# PPP5C (Serine/threonine-protein phosphatase), Felis catus

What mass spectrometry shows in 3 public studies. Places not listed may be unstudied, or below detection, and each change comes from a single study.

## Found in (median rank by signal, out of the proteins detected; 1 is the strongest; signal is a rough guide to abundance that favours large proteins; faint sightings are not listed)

oocytes [rank 810 of 3200 (1 study)]
renal cortex [rank 930 of 2600 (1 study)]
brain [rank 810 of 1300 (1 study)]
renal medulla [rank 1400 of 2400 (1 study)]